yliI, Aldose sugar dehydrogenase YliI in Escherichia coli

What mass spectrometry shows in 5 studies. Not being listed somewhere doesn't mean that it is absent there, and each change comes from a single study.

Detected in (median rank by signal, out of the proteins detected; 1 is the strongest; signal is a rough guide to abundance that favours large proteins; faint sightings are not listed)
- cultured cells — no. 1300 of 2500 (1 study)

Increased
- 5x rnpA49 amplification vs rnpA49 parent, both at 40 C, in Escherichia coli K-12 MG1655 cultures: 1.5-fold (n=2)

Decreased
- editing-deficient IleRS vs wild-type IleRS, both with clpB deletion and valine added, in Escherichia coli K-12 cells: 1.6-fold (n=4)
- editing-deficient IleRS vs wild-type IleRS, both with clpB deletion and norvaline added, in Escherichia coli K-12 cells: 1.5-fold (n=4)
- norvaline added vs no addition, editing-deficient IleRS with clpB deletion, in Escherichia coli K-12 cells: 2-fold (n=4)
- valine added vs no addition, editing-deficient IleRS, in Escherichia coli K-12 cells: 1.7-fold (n=4)
- norvaline added vs no addition, editing-deficient IleRS, in Escherichia coli K-12 cells: quantified only in ed blank (n=4)
- hfq deletion vs wild type, in Escherichia coli K-12 MG1655 cells grown in Gutnick minimal medium and nitrogen-starved for 24 h: 1.9-fold (n=3)
- glucose plus casamino acids vs glucose only, strain LY177, in Escherichia coli cells grown in M9 minimal medium: 2.2-fold (n=3)